# Myosin heavy chain 14 (MYH14), Equus caballus [A0A9L0STC4]

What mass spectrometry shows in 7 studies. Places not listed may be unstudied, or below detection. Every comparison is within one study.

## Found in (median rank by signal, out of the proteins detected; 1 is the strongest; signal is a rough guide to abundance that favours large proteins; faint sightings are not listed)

- uterine fluid	rank 51 of 360 (1 study)
- common digital extensor tendon	rank 320 of 3800 (1 study)
- deep digital flexor tendon	rank 370 of 3900 (1 study)
- superficial digital flexor tendon	rank 400 of 4600 (1 study)
- endometrium	rank 1100 of 2000 (1 study)
- left atrium	rank 1600 of 2800 (2 studies, 1300 to 1800)
- myofibroblasts	rank 1900 of 3200 (1 study)
- articular cartilage	rank 1900 of 3000 (1 study)